# Pyridine nucleotide-disulfide oxidoreductase domain-containing protein 2 (Pyroxd2) in Mus musculus [Q3U4I7]

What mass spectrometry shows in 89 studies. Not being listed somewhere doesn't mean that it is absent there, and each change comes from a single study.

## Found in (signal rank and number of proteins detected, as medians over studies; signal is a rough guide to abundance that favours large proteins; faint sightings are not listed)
• lacrimal gland — no. 610 of 1500 (1 study)
• kidney tubules — no. 1300 of 6100 (2 studies, 830 to 1700)
• Hepa 1-6 cells — no. 1500 of 7800 (1 study)
• kidney (Mus musculus with Mouse kidney parvovirus) — no. 760 of 2100 (1 study)
• kidney — no. 1400 of 5200 (24 studies, middle half 1100 to 1700)
• gonadal adipose tissue — no. 1800 of 6400 (1 study)
• small intestine — no. 1600 of 5200 (1 study)
• hepatoma cells — no. 2100 of 8600 (1 study)
• Y1 cells — no. 1400 of 3400 (1 study)
• sperm — no. 1600 of 4200 (1 study)
• kidney cortex — no. 1000 of 1700 (1 study)
• glomerulus — no. 2100 of 6300 (3 studies, 680 to 3900)
• abscess interface (Mus musculus with Staphylococcus aureus) — no. 1400 of 2200 (1 study)
• large intestine — no. 3000 of 7300 (1 study)
• hepatocytes — no. 3000 of 7100 (2 studies, 2700 to 3400)
• splenic red pulp macrophages — no. 3000 of 6400 (1 study)
• liver — no. 2900 of 5800 (29 studies, middle half 2100 to 3700)
• subcutaneous white adipose tissue — no. 3100 of 6100 (1 study)
• kidney glomerulus — no. 3800 of 8800 (1 study)
• microglia — no. 2700 of 4400 (2 studies, 1500 to 3900)
• BV-2 cells — no. 3800 of 8100 (1 study)
• brain endothelial cells — no. 3800 of 7200 (1 study)
• testis — no. 4000 of 7200 (3 studies, 2200 to 5900)
• intestinal epithelial cells — no. 4000 of 7300 (1 study)
• astrocytes — no. 4000 of 6800 (2 studies, 3600 to 4400)
• colon epithelial cells — no. 4300 of 7700 (1 study)
• pancreatic islets — no. 4900 of 8500 (2 studies, 4000 to 5800)
• brain — no. 5600 of 10000 (2 studies, 5100 to 6000)

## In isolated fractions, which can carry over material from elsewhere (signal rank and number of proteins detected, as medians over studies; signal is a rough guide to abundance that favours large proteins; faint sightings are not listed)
• kidney, mitochondria — no. 430 of 1600 (1 study)
• kidney, integral membranes — no. 510 of 1700 (1 study)

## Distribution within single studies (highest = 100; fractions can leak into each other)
• kidney 100, liver 23, brain 16
• BV-2 cells 100, cultured microglia 12, microglia 11
• kidney 100, liver 25, brain 17
• kidney 100, gonadal adipose tissue 36, small intestine 27, liver 23, down to brain 8
• fractions of 4T1 cells: 2800 g pellet 100, motile vesicles 48, blebbisomes 46, large extracellular vesicles 28

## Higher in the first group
• mouse Ba/F3 cells expressing FLT3-ITD with the insertion in the juxtamembrane domain; quizartinib (24 h) vs untreated: 2.1-fold (n=4)
• mouse Ba/F3 cells expressing FLT3-ITD with the insertion in the tyrosine kinase domain; quizartinib (24 h) vs untreated: 1.7-fold (n=4)
• NP-40 soluble fraction of left ventricles of 14-17 week old mice; Rbm20 P635L knock-in vs wild type: 2.7-fold (n=6)
• kidney of C57BL/6J mice; 4 weeks vs 1 week of age: 3.1-fold (n=10)
• liver of mice; Coasy ASO vs control ASO, both on CDAHFD: 1.5-fold (n=6)
• liver of mice; liver-specific Lonp1 knockout vs wild type: 4.2-fold (n=3)
• quiescent primary lung fibroblasts from mice, grown to confluence in culture; 32 °C vs 37 °C, both in 350 mOsm/l medium: 1.7-fold (n=2)

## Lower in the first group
• EpCAM+ colonic epithelial cells sorted from distal colon of C57BL/6 mice; wild-type C. rodentium-attached cells (6 dpi) vs uninfected: 1.8-fold (n=3)
• EpCAM+ colonic epithelial cells sorted from distal colon of C57BL/6 mice; CRM12 C. rodentium-attached cells (6 dpi) vs uninfected: 1.5-fold (n=3)
• intestinal epithelial cells isolated from the colon of mice; wild-type Citrobacter rodentium infection vs uninfected: 1.8-fold (n=2)
• kidney of adult mice; unilateral ureteral obstruction vs sham operation: 48-fold (n=5)
• CD11b-positive microglia isolated from cerebrum of mice; APP NL-G-F knock-in vs wild type, 12 months old: 8.3-fold (n=3)
• pancreatic islets of female mice; beta-cell Vps41 knockout vs floxed control: 2.7-fold (n=3)
• sciatic nerve of C57BL/6J mice; 14-week-old vs 4-week-old females: quantified only in female 4 wk (n=3)

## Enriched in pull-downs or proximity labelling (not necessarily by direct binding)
• streptavidin pull-downs from mouse cells expressing ectromelia virus C15 protein constructs; C15-TurboID proximity labeling vs 802-TurboID control: 2.2-fold (n=5)

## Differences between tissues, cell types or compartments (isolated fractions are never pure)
• Mus musculus; kidney vs brain: 6.3-fold higher (n=2)
• Mus musculus; kidney vs brain: 5.9-fold higher (n=2)
• Mus musculus nuclear extract; kidney vs liver, ZT10: 3.6-fold higher (n=3)
• Mus musculus; liver vs brain: 1.5-fold higher (n=2)
• Mus musculus; lung vs kidney: quantified only in kidney (n=3)